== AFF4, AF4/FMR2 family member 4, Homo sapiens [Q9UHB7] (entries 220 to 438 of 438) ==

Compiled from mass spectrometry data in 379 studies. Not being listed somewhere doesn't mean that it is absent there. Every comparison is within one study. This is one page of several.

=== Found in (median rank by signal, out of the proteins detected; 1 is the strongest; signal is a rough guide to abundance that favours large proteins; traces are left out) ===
retinal pigment epithelium  no. 5000 of 7100 (1 study)
kidney endothelial cells  no. 5600 of 8500 (1 study)
colorectal tumor  no. 6000 of 10000 (1 study)
iPSC-derived dopaminergic neurons  no. 5700 of 8800 (1 study)
lung endothelial cells  no. 5700 of 8500 (1 study)
brain endothelial cells  no. 5700 of 8500 (1 study)
lymphoma cell lines  no. 5900 of 9100 (1 study)

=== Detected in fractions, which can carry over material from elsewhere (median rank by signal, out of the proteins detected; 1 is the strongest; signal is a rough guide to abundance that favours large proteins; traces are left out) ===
Huh7 cells, nucleus  no. 590 of 4200 (1 study)
HEK293 cells, chromatin  no. 860 of 4500 (1 study)
fibroblasts, nucleus  no. 1300 of 6600 (1 study)
fibroblasts, nucleus (Homo sapiens with Murine respirovirus)  no. 1400 of 6600 (1 study)

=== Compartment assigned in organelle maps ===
nucleus  U2OS cells, NCI-H1568 cells, NCI-H1975 cells, NCI-H2009 cells, NCI-H727 cells, HEK293 cells, iNeurons
nucleosol  HCC827 cells, MCF7 cells, NCI-H322 cells

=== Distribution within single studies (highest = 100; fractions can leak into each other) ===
U2OS cells 100, HEK293T cells 91, RPE1 cells 75, HCT116 cells 52
SK-MEL-2 cells 100, NCI-H2030 cells 78, NCI-H1975 cells 69, BLM cells 64, down to A431 cells 34
MIA PaCa-2 cells 100, PANC-1 cells 71, AsPC-1 cells 59, Panc 10.05 cells 57, down to HPAC cells 46
fractions of neural stem cells: nucleus 100, whole 46, cytosol 34

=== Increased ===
cortical organoids (IDMA medium) vs undifferentiated iPSCs, in 10-week cortical organoids differentiated from human induced pluripotent stem cells vs human induced pluripotent stem cells (UCLiOO017-A-1 line): quantified only in IDMA organoid (n=3)
auxin-induced UPF1 depletion (18 h) vs DMSO, in human HCT116 cells with auxin-inducible degron-tagged UPF1: 1.5x (n=5)
auxin-induced UPF1 depletion (24 h) vs DMSO, in human HCT116 cells with auxin-inducible degron-tagged UPF1: 1.8x (n=4)
hypoxia (1% O2, 1 week) vs normoxia (21% O2), in human HEK293 wild-type cells: 1.6x (n=3)
HCMV infection (48 h) vs mock, in wild-type cells, in human HFF-1 foreskin fibroblasts: 2.4x (n=4)
HCMV infection (72 h) vs mock, in wild-type cells, in human HFF-1 foreskin fibroblasts: 3.6x (n=4)
HCMV infection (48 h) vs mock, in ZAP knockout cells, in human HFF-1 foreskin fibroblasts: 4x (n=4)
MG132 (from 2 h after infection) vs no MG132, in vaccinia virus infection at 12 h, in human HFFF-TERT fibroblasts: 1.6x (n=3)
MVA infection with cytosine arabinoside (18 h) vs mock-infected, in human HFFF-TERT telomerase-immortalised foreskin fibroblasts: 1.5x (n=2)
elesclomol with CuCl2 vs vehicle (DMSO), in human HT-1080 fibrosarcoma cells: 1.4x (n=3)
25 µM mitragynine (24 h) vs DMSO vehicle, in human HT-29 colorectal adenocarcinoma cells: 3.1x (n=5)
50 µM mitragynine (24 h) vs DMSO vehicle, in human HT-29 colorectal adenocarcinoma cells: 5x (n=5)
8 uM Bortezomib (4 h) vs untreated, proliferative cells, in human IMR90 lung fibroblasts: 1.5x (n=4)
8 uM Bortezomib (4 h) vs untreated, senescent cells, in human IMR90 lung fibroblasts: 1.7x (n=4)
Ngn2-induced neurons (18 days) vs hiPSCs, in human hiPSC-derived Ngn2-induced neurons vs human hiPSCs: 5.7x (n=2)
day 7 of neuronal differentiation vs undifferentiated iPSCs, in human KOLF2.1J iPSCs differentiated into neurons in culture: 1.6x (n=5)
day 4 of differentiation vs day 0 iPSCs, in human Ff-I01 iPSCs differentiated into hepatocyte-like cells in 2D culture: 1.7x (n=2)
day 7 of differentiation vs day 0 iPSCs, in human Ff-I01 iPSCs differentiated into hepatocyte-like cells in 2D culture: 1.7x (n=3)
day 9 of differentiation vs day 0 iPSCs, in human Ff-I01 iPSCs differentiated into hepatocyte-like cells in 2D culture: 1.6x (n=3)
day 11 of differentiation vs day 0 iPSCs, in human Ff-I01 iPSCs differentiated into hepatocyte-like cells in 2D culture: 1.6x (n=3); this study has 2 more such comparisons
PMA vs untreated, in SNORD91A-inactivated cells, in human K562 cells with SNORD91A gene inactivated: quantified only in SNORD91A KO PMA (n=4)
10-fold excess cysteine vs complete medium (24 h), in human K562 cells: 1.7x (n=4)
large cell neuroendocrine carcinoma vs adenocarcinoma, in early-stage non-small cell lung cancer tumours: 1.4x (n=10)
FGF2 (24 h) vs control, in human MCF-7 breast cancer cells: 2.3x (n=3)
FGF4 (24 h) vs control, in human MCF-7 breast cancer cells: 2.1x (n=3)
co-culture with neural progenitor cells vs spheroids alone, in human MCF-7 breast cancer cells FACS-sorted from 3D spheroids: 1.5x (n=4)
actinomycin D (18 h) vs untreated, in human MDA-MB-231 breast cancer cells: 1.6x (n=5)
5 uM brequinar (7 days) vs DMSO, in human PaTu-8902 pancreatic cancer cells: 1.4x (n=3)
10 µM TBBPA vs DMSO (8 days), in in vitro differentiated human SGBS adipocytes: 1.5x (n=4)
500 nM decitabine vs untreated, in human SKOV3-IP1 ovarian cancer cells: 2.8x (n=3)
FB23-2 (8 µM, 24 h) vs DMSO, in patient-derived SU-DIPGXIII diffuse midline glioma cells: 1.7x (n=3)
MZ1-resistant vs parental, in human SUM159 breast cancer cells: 1.7x (n=4)
MVA infection (12 h) vs mock-infected (12 h), in PMA-differentiated human THP-1 macrophages: 1.5x (n=2)
MVA infection with cytosine arabinoside (12 h) vs mock-infected (12 h), in PMA-differentiated human THP-1 macrophages: 1.5x (n=2)
temozolomide for 6 days vs untreated, in human U251 glioblastoma cells under continuous temozolomide treatment: 1.8x (n=5)
olaparib vs DMSO, both ARH3 knockout with 90 min H2O2, in chromatin fraction of human U2OS ARH3 knockout cells: 2.2x (n=4)

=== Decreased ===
doxycycline-induced EWSR1-FLI1 knockdown vs untreated, in human A673 Ewing sarcoma cells with doxycycline-inducible EWSR1-FLI1 shRNA: 1.7x (n=3)
osteogenic induction for 14 days vs growth medium (day 0), mock control cells, in human ASC/TERT1 adipose-derived mesenchymal stem cells carrying an empty vector: 2.1x (n=3)
EBV infection (2 days) vs uninfected, in primary B cells isolated from human peripheral blood and cultured: 1.4x (n=3)
EBV infection (4 days) vs uninfected, in primary B cells isolated from human peripheral blood and cultured: 2.8x (n=3)
EBV infection (7 days) vs uninfected, in primary B cells isolated from human peripheral blood and cultured: 3.2x (n=3)
EBV infection (14 days) vs uninfected, in primary B cells isolated from human peripheral blood and cultured: 3.2x (n=3)
EBV infection (28 days) vs uninfected, in primary B cells isolated from human peripheral blood and cultured: 3.8x (n=3)
RS-35d (20 µM, 24 h) vs DMSO vehicle, in human BxPC-3 pancreatic ductal adenocarcinoma cells: quantified only in Control (n=3)
Torin vs DMSO, in cultured human cells (FamC set): 1.3x (n=4)
menadione vs untreated, in human DU145 prostate cancer cells: 1.7x (n=4)
doxycycline-induced EWSR1-FLI1 knockdown vs untreated, in human EW-1 Ewing sarcoma cells with doxycycline-inducible EWSR1-FLI1 shRNA: 1.8x (n=3)
indisulam (24 h) vs DMSO, in human HCT116 cells: 1.5x (n=6)
BI03058451 (1 µM, 24 h) vs DMSO, in human HEK293 cells: 1.3x (n=3)
CC-885 (1 µM, 24 h) vs DMSO, in human HEK293 cells: 1.3x (n=3)
cysteine-free medium vs complete medium (24 h), in human HEK293T cells: 1.6x (n=4)
diclofenac vs DMSO vehicle, in human HepG2 hepatoma cells: 1.5x (n=3)
day 1 vs day 0 of neuronal differentiation, in H9 human embryonic stem cells differentiating into induced neurons by NGN2 induction: 1.5x (n=2)
day 2 vs day 0 of neuronal differentiation, in H9 human embryonic stem cells differentiating into induced neurons by NGN2 induction: 1.7x (n=2)
day 4 vs day 0 of neuronal differentiation, in H9 human embryonic stem cells differentiating into induced neurons by NGN2 induction: 1.9x (n=2)
day 6 vs day 0 of neuronal differentiation, in H9 human embryonic stem cells differentiating into induced neurons by NGN2 induction: 1.7x (n=2); this study has 3 more such comparisons
PC3 prostate cancer cells vs benign RWPE-1 cells, both in MEM, in human PC3 prostate cancer cells vs human RWPE-1 benign prostate epithelial cells: 1.7x (n=3)
doxycycline-induced EWSR1-FLI1 knockdown vs untreated, in human RD-ES Ewing sarcoma cells with doxycycline-inducible EWSR1-FLI1 shRNA: 2.1x (n=3)
palbociclib 6 days vs 2 days, in human RPE1 cells arrested in G1 with palbociclib: 1.7x (n=3)
retinoic acid in 10% FBS for 6 days vs undifferentiated, in human SH-SY5Y neuroblastoma cells: 1.8x (n=3)
VZV infection (48 h) vs uninfected, in human SK-N-BE2 neuroblastoma cells: 1.5x (n=12)

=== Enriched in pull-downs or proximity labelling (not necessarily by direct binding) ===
HA-SARS-CoV NSP6 pull-down vs control pull-down, in anti-HA pull-downs from human A549 cells expressing HA-tagged viral proteins: quantified only in SARS NSP6 (n=4)
BRD9-TurboID vs mCherry-TurboID control, in streptavidin pull-downs of biotinylated proteins from human A549 cells expressing BRD9-TurboID vs streptavidin pull-downs of biotinylated proteins from human A549 cells expressing mCherry-TurboID: 7.5x (n=3)
BirA*-TLK2 pull-down vs BirA* alone, in streptavidin pull-downs of biotinylated proteins from human AD-293 cells transiently expressing BirA* fusions, grown with biotin: 2.8x (n=9)
V5-CT45 pull-down vs V5 alone, in anti-V5 pull-downs from human COV318 ovarian cancer cells: quantified only in COV318 V5-CT45 (n=3)
BirA*-ARGLU1 pull-down vs BirA* alone, both vehicle-treated, in BioID streptavidin pull-downs of BirA*-ARGLU1 from human Flp-In T-REx 293 cells vs streptavidin pull-downs of BirA* control from human Flp-In T-REx 293 cells: 98x (n=2)
BirA*-GR pull-down vs BirA* alone, both with dexamethasone, in BioID streptavidin pull-downs of BirA*-GR from human Flp-In T-REx 293 cells vs streptavidin pull-downs of BirA* control from human Flp-In T-REx 293 cells: 6.8x (n=2)
full-length RNPS1-TurboID vs NLS-TurboID control, in streptavidin pull-downs of biotinylated proteins from human HEK293 Flp-In T-REx cells expressing FLAG-TurboID constructs: quantified only in RNPS1 full-length (n=4)
RNPS1 C-terminal deletion-TurboID vs NLS-TurboID control, in streptavidin pull-downs of biotinylated proteins from human HEK293 Flp-In T-REx cells expressing FLAG-TurboID constructs: quantified only in RNPS1 DelC (n=4)
RNPS1 RRM-TurboID vs NLS-TurboID control, in streptavidin pull-downs of biotinylated proteins from human HEK293 Flp-In T-REx cells expressing FLAG-TurboID constructs: quantified only in RNPS1 RRM (n=4)
KAT6A wild-type pull-down vs GFP alone, in anti-FLAG pull-downs from human HEK293 cells stably expressing FLAG-HA-tagged proteins: quantified only in KAT6A wild-type (n=2)
BirA*Flag-tLT330 pull-down vs BirA*Flag alone, in streptavidin pull-downs from human HEK293 cells: 2.6x (n=3)
tLT330-BirA*Flag pull-down vs BirA*Flag alone, in streptavidin pull-downs from human HEK293 cells: 4.8x (n=3)
BirA-RAD18 vs BirA control, both UV-exposed with biotin, in streptavidin pull-downs from human HEK-293 cells expressing AP-ubiquitin and BirA constructs: 2.2x (n=3)
TRMT112-BirA* pull-down vs eGFP-BirA*, in BioID streptavidin pull-downs from human HEK293T cells: 2.8x (n=5)
MAFG miniTurbo pull-down (DMSO) vs NLS-miniTurbo control, in streptavidin pull-downs of biotinylated proteins from human HEK293T cells expressing miniTurbo fusions: 7.5x (n=2)
K1 anti-dsRNA antibody pull-down vs control, after RNase T1 treatment, in anti-dsRNA antibody pull-downs from RNase T1-treated human HEK293T cell lysate: 2.7x (n=4)
APEX2-lamin A fusion vs free APEX2, in streptavidin pull-downs of biotinylated proteins from live human HEK293T cells expressing APEX2 constructs: 2x (n=4)
anti-AAK1 IP from wild-type vs AAK1 knockout cells, in anti-AAK1 immunoprecipitates from human hTERT RPE1 cells: 7.9x (n=4)
GFP-USP7 pull-down vs GFP alone, in anti-GFP pull-downs from human K562 cells: quantified only in GFP-USP7 (n=3)
His6-Max pull-down vs His6-GFP control pull-down, in His6-tagged bait pull-downs on m-IMAC columns from human MCF-7 cell lysate: 3.4x (n=3, technical repeats)
IRF9-TurboID vs TurboID-GFP, both with IFN-α2 for 20 min, in streptavidin pull-downs of biotinylated proteins from human MRC-5/hTERT lung fibroblasts expressing TurboID fusions: 10x (n=3)
IRF9-TurboID vs TurboID-GFP, both with IFN-α2 for 120 min, in streptavidin pull-downs of biotinylated proteins from human MRC-5/hTERT lung fibroblasts expressing TurboID fusions: 16x (n=3)
V5-CT45 pull-down vs V5 alone, in anti-V5 pull-downs from human OVCAR5 ovarian cancer cells: quantified only in OVCAR5 V5-CT45 (n=3)
miniTurbo-mCherry-p62 proximity labelling vs mCherry-p62 without miniTurbo, in streptavidin pull-downs of biotinylated proteins from human RPE1 cells stably expressing mCherry-p62: 2.6x (n=4)
NS5 BioID vs negative control, in BioID proximity-labelled proteins from human T-REx HEK293 cells: 5.2x (n=4)
TurboID-Δ133p53α pull-down vs TurboID alone, in streptavidin pull-downs from human U2OS Flp-In T-REx cells expressing TurboID fusions, induced with tetracycline for 24 h: 3.9x (n=3)
TurboID-Δ133p53β pull-down vs TurboID alone, in streptavidin pull-downs from human U2OS Flp-In T-REx cells expressing TurboID fusions, induced with tetracycline for 24 h: 2.6x (n=3)
TurboID-Δ40p53α pull-down vs TurboID alone, in streptavidin pull-downs from human U2OS Flp-In T-REx cells expressing TurboID fusions, induced with tetracycline for 24 h: 6.2x (n=3)
RPA70 pull-down vs IgG control, in anti-RPA70 immunoprecipitates from FACS-sorted G1-phase human U-2 OS FUCCI cells vs anti-IgG control immunoprecipitates from FACS-sorted G1-phase human U-2 OS FUCCI cells: quantified only in RPA70 IP (n=4)
MCL1 pull-down vs control IgG, in control siRNA cells, in immunoprecipitates from human U2OS cells: quantified only in MCL1 IP, control siRNA (n=3)
MCL1 pull-down vs control IgG, in HUWE1 siRNA cells, in immunoprecipitates from human U2OS cells: quantified only in MCL1 IP, HUWE1 knockdown (n=3)

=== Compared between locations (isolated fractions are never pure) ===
nucleus vs cytosol, resting cells, in Homo sapiens CD4+ T cells: 9.1x higher (n=3)
nuclear fraction vs cytoplasmic fraction, in Homo sapiens HEK293F cells: quantified only in nucleus input (n=4)
HepG2 cells vs PH5CH hepatocytes, in Homo sapiens: 1.6x lower (n=3)
nucleus vs whole cell input, in human neural stem cells: 2.2x higher (n=4)
nucleus vs cytosol, in human neural stem cells: 3x higher (n=4)

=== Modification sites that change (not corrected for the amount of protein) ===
K627 acetylation (Q9UHB7): MS-275 (3 µM, 24 h) vs untreated, in human HAP1 cells: 2.3x higher (n=3)
K627 acetylation (Q9UHB7): KANSL2 knockout vs wild type, in human JJN3 multiple myeloma cells: 1.7x higher (n=4)
K759 acetylation (Q9UHB7): KANSL2 knockout vs wild type, in human JJN3 multiple myeloma cells: 1.5x higher (n=4)
K863 acetylation (Q9UHB7): MS-275 (3 µM, 24 h) vs untreated, in human HAP1 cells: 2.1x higher (n=3)
K876 acetylation (Q9UHB7): KANSL2 knockout vs wild type, in human JJN3 multiple myeloma cells: 1.8x higher (n=4)
S1043 phosphorylation (Q9UHB7): monkeypox virus infection (24 h) vs mock, in human foreskin fibroblast HFF-1 cells: 2.9x higher (n=5)
S1043 phosphorylation (Q9UHB7): 8 days vs 0 min of differentiation, in human pluripotent stem cells differentiating into cerebral organoids: 1.5x higher (n=4)
S1043 phosphorylation (Q9UHB7): 10 µM ALGERNON (72 h) vs untreated, in human U251 glioblastoma cells: 1.9x lower (n=4)
S1048 phosphorylation (Q9UHB7): 10% serum (10 min) vs untreated, in human HepG2 cells: 8.2x higher (n=4)
S1055 phosphorylation (Q9UHB7): okadaic acid vs untreated, in human retinal pigment epithelial cells: 1.4x higher (n=3)
S1055 phosphorylation (Q9UHB7): LB-100 (4 µM, 12 h) vs untreated, in human SW-480 colorectal adenocarcinoma cells: 2x lower (n=4)
S1055 and/or S1058 phosphorylation (Q9UHB7): CT45 siRNA vs control siRNA, carboplatin, in human 59M ovarian cancer cells: 2.1x higher (n=4)
S1055 and/or S1058 phosphorylation (Q9UHB7): monkeypox virus infection (24 h) vs mock, in human foreskin fibroblast HFF-1 cells: 1.7x higher (n=5)
S1058 phosphorylation (Q9UHB7): DYRK1B-SFB overexpression (doxycycline, 36 h) vs DYRK1B control line, in human RPE1 epithelial cells: 1.5x lower (n=2)
S1058 phosphorylation (Q9UHB7): differentiated adipocytes (solvent) vs preadipocytes, in differentiated human SGBS adipocytes at day 12 vs human SGBS preadipocytes: 21x lower (n=4)
S1058 phosphorylation (Q9UHB7): 4 days vs 0 min of differentiation, in human pluripotent stem cells differentiating into cerebral organoids: 1.5x higher (n=4)
S1058 phosphorylation (Q9UHB7): 8 days vs 0 min of differentiation, in human pluripotent stem cells differentiating into cerebral organoids: 1.4x higher (n=4)
S1058 phosphorylation (Q9UHB7): LB-100 (4 µM, 12 h) vs untreated, in human SW-480 colorectal adenocarcinoma cells: 1.6x lower (n=4)
S176 phosphorylation (Q9UHB7): 10% serum (10 min) vs untreated, in human ML-1 cells: 23x lower (n=4)
S180 phosphorylation (Q9UHB7): 4 days vs 0 min of differentiation, in human pluripotent stem cells differentiating into cerebral organoids: 1.5x higher (n=4)
S180 phosphorylation (Q9UHB7): 8 days vs 0 min of differentiation, in human pluripotent stem cells differentiating into cerebral organoids: 1.4x higher (n=4)
S212 phosphorylation (Q9UHB7): okadaic acid vs untreated, in human retinal pigment epithelial cells: 2.2x lower (n=3)
S222 phosphorylation (Q9UHB7): DYRK1B-SFB overexpression (doxycycline, 36 h) vs DYRK1B control line, in human RPE1 epithelial cells: 1.5x higher (n=2)
S224 phosphorylation (Q9UHB7): additional 10% serum (10 min) vs untreated, in human SU-DHL-4 cells: 22x higher (n=4)
S310 phosphorylation (Q9UHB7): 10% serum (10 min) vs untreated, in human ML-1 cells: 3.5x higher (n=4)
S310 phosphorylation (Q9UHB7): vvDD-IL2 vaccinia virus infection vs mock, in human PANC-1 pancreatic carcinoma cells: 2.2x higher (n=4)
S32 phosphorylation (Q9UHB7): 10% serum (10 min) vs untreated, in human BT-474 cells: 3.6x higher (n=4)
S487 phosphorylation (Q9UHB7): CT45 siRNA vs control siRNA, untreated, in human 59M ovarian cancer cells: 2.3x higher (n=4)
S487 phosphorylation (Q9UHB7): CT45 siRNA vs control siRNA, carboplatin, in human 59M ovarian cancer cells: 2.6x higher (n=4)
S487 phosphorylation (Q9UHB7): ARS-1620 (24 h) vs DMSO, in human MIA PaCa-2 pancreatic cancer cells grown in 3D ultra-low adherence culture: 2.7x lower (n=3)
S487 phosphorylation (Q9UHB7): cisplatin for 24 h vs untreated, V5 control cells, in human OVCAR5 ovarian cancer cells: 2.3x higher (n=4)
S487 phosphorylation (Q9UHB7): 4 days vs 0 min of differentiation, in human pluripotent stem cells differentiating into cerebral organoids: 1.7x higher (n=4)
S487 phosphorylation (Q9UHB7): 8 days vs 0 min of differentiation, in human pluripotent stem cells differentiating into cerebral organoids: 1.5x higher (n=4)
S487 phosphorylation (Q9UHB7): LB-100 (4 µM, 12 h) vs untreated, in human SW-480 colorectal adenocarcinoma cells: 2.6x higher (n=4)
S490 phosphorylation (Q9UHB7): CT45 siRNA vs control siRNA, untreated, in human 59M ovarian cancer cells: 2.5x higher (n=4)
S490 phosphorylation (Q9UHB7): CT45 siRNA vs control siRNA, carboplatin, in human 59M ovarian cancer cells: 3.5x higher (n=4)
S491 phosphorylation (Q9UHB7): cisplatin for 24 h vs untreated, V5 control cells, in human OVCAR5 ovarian cancer cells: quantified only in V5 cisplatin 24h (n=4)
S514 phosphorylation (Q9UHB7): vvDD-IL2 vaccinia virus infection vs mock, in human PANC-1 pancreatic carcinoma cells: 1.8x higher (n=4)
S549 phosphorylation (Q9UHB7): okadaic acid vs untreated, in human retinal pigment epithelial cells: 1.8x lower (n=3)
S549 phosphorylation (Q9UHB7): DYRK1B-SFB overexpression (doxycycline, 36 h) vs DYRK1B control line, in human RPE1 epithelial cells: 1.4x lower (n=2)
S549 phosphorylation (Q9UHB7): 4 days vs 0 min of differentiation, in human pluripotent stem cells differentiating into cerebral organoids: 1.4x higher (n=4)
S549 phosphorylation (Q9UHB7): 8 days vs 0 min of differentiation, in human pluripotent stem cells differentiating into cerebral organoids: 1.4x higher (n=4)
S553 phosphorylation (Q9UHB7): vvDD-IL2 vaccinia virus infection vs mock, in human PANC-1 pancreatic carcinoma cells: 1.4x higher (n=4)
S595 phosphorylation (Q9UHB7): 10% serum (10 min) vs untreated, in human HaCaT cells: 100x higher (n=4)
S617 phosphorylation (Q9UHB7): brigatinib (2.5 µM, 24 h) vs untreated, in human OVCAR-8 ovarian cancer cells: 1.7x higher (n=3)
S619 phosphorylation (Q9UHB7): 4 days vs 0 min of differentiation, in human pluripotent stem cells differentiating into cerebral organoids: 1.4x higher (n=4)
S619 phosphorylation (Q9UHB7): 8 days vs 0 min of differentiation, in human pluripotent stem cells differentiating into cerebral organoids: 1.4x higher (n=4)
S620 phosphorylation (Q9UHB7): brigatinib (2.5 µM, 24 h) vs untreated, in human OVCAR-8 ovarian cancer cells: 1.6x higher (n=3)
S679 phosphorylation (Q9UHB7): 10% serum (10 min) vs untreated, in human BT-474 cells: 2.8x lower (n=4)
S686 phosphorylation (Q9UHB7): copanlisib (24 h) vs vehicle control (24 h), in human pancreatic ductal adenocarcinoma cells: 1.8x lower (n=3)
S686 phosphorylation (Q9UHB7): copanlisib plus subasumstat (24 h) vs vehicle control (24 h), in human pancreatic ductal adenocarcinoma cells: 1.6x lower (n=3)
S694 phosphorylation (Q9UHB7): 2 µM rosiglitazone vs solvent control, in differentiated human SGBS adipocytes at day 12: 4.7x higher (n=4)
S694 phosphorylation (Q9UHB7): differentiated adipocytes (solvent) vs preadipocytes, in differentiated human SGBS adipocytes at day 12 vs human SGBS preadipocytes: 5x lower (n=4)
S703 phosphorylation (Q9UHB7): USP7 inhibitor (4 h) vs untreated, in human retinal pigment epithelial cells: 1.3x higher (n=2)
S703 phosphorylation (Q9UHB7): 4 days vs 0 min of differentiation, in human pluripotent stem cells differentiating into cerebral organoids: 1.8x higher (n=4)
S703 phosphorylation (Q9UHB7): 8 days vs 0 min of differentiation, in human pluripotent stem cells differentiating into cerebral organoids: 2.2x higher (n=4)
S703 phosphorylation (Q9UHB7): LB-100 (4 µM, 12 h) vs untreated, in human SW-480 colorectal adenocarcinoma cells: 2x lower (n=4)
S703 phosphorylation (Q9UHB7): 10 µM ALGERNON (72 h) vs untreated, in human U251 glioblastoma cells: 1.9x lower (n=4)
S703 and/or S706 phosphorylation (Q9UHB7): cisplatin for 24 h vs untreated, V5 control cells, in human OVCAR5 ovarian cancer cells: 2x lower (n=4)
S706 phosphorylation (Q9UHB7): 30 min anti-IgM stimulation vs unstimulated, both with DMSO solvent, in human BL-2 Burkitt lymphoma cells: 1.9x lower (n=2)
S706 phosphorylation (Q9UHB7): Salmonella infection (30 min) vs uninfected, in human HCT116 cells: 1.9x lower (n=3)
S706 phosphorylation (Q9UHB7): Salmonella infection for 2 h vs 30 min, in human HCT116 cells: 1.8x higher (n=3)
S706 phosphorylation (Q9UHB7): USP7 inhibitor (4 h) vs untreated, in human retinal pigment epithelial cells: 1.3x higher (n=2)
S706 phosphorylation (Q9UHB7): DYRK1B-SFB overexpression (doxycycline, 36 h) vs DYRK1B control line, in human RPE1 epithelial cells: 1.8x lower (n=2)
S706 phosphorylation (Q9UHB7): DYRK1A(WT)-SFB overexpression vs parental, in human RPE-1 retinal pigment epithelial cells: 1.6x lower (n=4)
S706 phosphorylation (Q9UHB7): kinase-dead DYRK1A(K188R)-SFB vs wild-type DYRK1A-SFB overexpression, in human RPE-1 retinal pigment epithelial cells: 1.5x higher (n=4)
S706 phosphorylation (Q9UHB7): MRTX1257 (72 h) vs DMSO, in human SW837 colorectal cancer cells: 1.4x higher (n=4)
S706 phosphorylation (Q9UHB7): 10 µM ALGERNON (72 h) vs untreated, in human U251 glioblastoma cells: 2x lower (n=4)
S814 phosphorylation (Q9UHB7): cisplatin for 24 h vs untreated, V5 control cells, in human OVCAR5 ovarian cancer cells: 1.7x lower (n=4)
S814 phosphorylation (Q9UHB7): cisplatin for 24 h vs untreated, V5-CT45 cells, in human OVCAR5 ovarian cancer cells: 2.2x lower (n=4)
S814 phosphorylation (Q9UHB7): 4 days vs 0 min of differentiation, in human pluripotent stem cells differentiating into cerebral organoids: 1.6x higher (n=4)
S814 phosphorylation (Q9UHB7): 8 days vs 0 min of differentiation, in human pluripotent stem cells differentiating into cerebral organoids: 2.1x higher (n=4)
S814 phosphorylation (Q9UHB7): 10 µM ALGERNON (72 h) vs untreated, in human U251 glioblastoma cells: 2x lower (n=4)
S836 phosphorylation (Q9UHB7): hypoxia and glucose deprivation vs normoxia and glucose-replete, in human 5637 bladder cancer cells: 2.7x lower (n=3)
S836 phosphorylation (Q9UHB7): HBSS starvation (1 h) vs fed DMEM, in human A549 cells: 3x lower (n=6)
S836 phosphorylation (Q9UHB7): rapamycin (1 h) vs untreated in DMEM, in human A549 cells: 4.7x lower (n=6)
S836 phosphorylation (Q9UHB7): 10% serum (10 min) vs untreated, in human cardiac myocytes (HCM) in culture: 1.5x higher (n=4)
S836 phosphorylation (Q9UHB7): 10% serum (10 min) vs untreated, in human DLD-1 cells: 2.9x higher (n=4)
S836 phosphorylation (Q9UHB7): MRTX1257 (24 h) vs DMSO, in human NCI-H358 lung cancer cells: 2x lower (n=4)
S836 phosphorylation (Q9UHB7): 10% serum (10 min) vs untreated, in human HaCaT cells: 9.5x higher (n=4)
S836 phosphorylation (Q9UHB7): 10% serum (10 min) vs untreated, in human HepG2 cells: 1.8x higher (n=4)
S836 phosphorylation (Q9UHB7): cardiac progenitor cell EVs (30 min) vs PBS, in human HMEC-1 microvascular endothelial cells: 1.7x higher (n=3)
S836 phosphorylation (Q9UHB7): FGF4 (1 h) vs untreated, in human MCF-7 breast cancer cells: 2.8x higher (n=3)
S836 phosphorylation (Q9UHB7): 10% serum (10 min) vs untreated, in human MIA PaCa-2 cells: 2.3x higher (n=4)
S836 phosphorylation (Q9UHB7): 10% serum (10 min) vs untreated, in human ML-1 cells: 1.7x higher (n=4)
S836 phosphorylation (Q9UHB7): clustered ephrin-A1-Fc (20 min) vs Fc control, in human PC-3 prostate cancer cells, serum-starved overnight: 2.2x lower (n=4)
S836 phosphorylation (Q9UHB7): LY2874455 (100 nM) vs FGF1 (100 ng/ml), in human RMS559 rhabdomyosarcoma cells (FGFR4 V550L): 5.3x lower (n=3)
S836 phosphorylation (Q9UHB7): 2 µM rosiglitazone vs solvent control, in differentiated human SGBS adipocytes at day 12: 2.2x higher (n=4)
S836 phosphorylation (Q9UHB7): SCF (8 min) vs untreated, in human skin-derived mast cells cultured from skin: quantified only in SCF 8 min (n=3)
S836 phosphorylation (Q9UHB7): SCF (8 min) vs untreated, in human skin-derived mast cells cultured from foreskin tissue: quantified only in SCF 8 min (n=3)
S836 phosphorylation (Q9UHB7): 8 days vs 0 min of differentiation, in human pluripotent stem cells differentiating into cerebral organoids: 1.5x higher (n=4)
S836 phosphorylation (Q9UHB7): additional 10% serum (10 min) vs untreated, in human SU-DHL-4 cells: 2x higher (n=4)
S840 phosphorylation (Q9UHB7): cisplatin for 24 h vs untreated, V5 control cells, in human OVCAR5 ovarian cancer cells: 3.1x higher (n=4)
S90 phosphorylation (Q9UHB7): 10% serum (10 min) vs untreated, in human HaCaT cells: 6.4x higher (n=4)
S90 phosphorylation (Q9UHB7): 10% serum (10 min) vs untreated, in human ML-1 cells: 8.6x higher (n=4)
T332 phosphorylation (Q9UHB7): 10% serum (10 min) vs untreated, in human ML-1 cells: 25x higher (n=4)
T336 phosphorylation (Q9UHB7): 30 min anti-IgM stimulation vs unstimulated, both with DMSO solvent, in human BL-2 Burkitt lymphoma cells: 1.5x higher (n=2)
T336 phosphorylation (Q9UHB7): SCF (8 min) vs untreated, in human skin-derived mast cells cultured from skin: 4.6x higher (n=3)
T336 phosphorylation (Q9UHB7): SCF (8 min) vs untreated, in human skin-derived mast cells cultured from foreskin tissue: 4.6x higher (n=3)
T528 phosphorylation (Q9UHB7): 8 days vs 0 min of differentiation, in human pluripotent stem cells differentiating into cerebral organoids: 1.5x higher (n=4)
T674 phosphorylation (Q9UHB7): USP7 inhibitor (2 h) vs untreated, in human retinal pigment epithelial cells: 1.3x lower (n=3)
T674 phosphorylation (Q9UHB7): okadaic acid vs untreated, in human retinal pigment epithelial cells: 1.6x lower (n=3)
T674 phosphorylation (Q9UHB7): 4 days vs 0 min of differentiation, in human pluripotent stem cells differentiating into cerebral organoids: 1.5x higher (n=4)
T674 phosphorylation (Q9UHB7): 8 days vs 0 min of differentiation, in human pluripotent stem cells differentiating into cerebral organoids: 1.4x higher (n=4)
T834 phosphorylation (Q9UHB7): MRTX1257 (24 h) vs DMSO, in human SW837 colorectal cancer cells: 1.6x lower (n=4)